# Mus musculus MCG22048, isoform CRA_c (PSME2b)

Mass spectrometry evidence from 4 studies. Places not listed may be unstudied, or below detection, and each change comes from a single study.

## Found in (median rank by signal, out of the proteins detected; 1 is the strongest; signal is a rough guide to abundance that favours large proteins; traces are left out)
- AML12 cells — no. 520 of 4100 (1 study)
- posterior presomitic mesoderm — no. 1100 of 7400 (1 study)
- anterior presomitic mesoderm — no. 1200 of 7500 (1 study)
- B cells — no. 1400 of 7500 (1 study)
- somites — no. 1500 of 7500 (1 study)
- brain — no. 4200 of 7600 (1 study)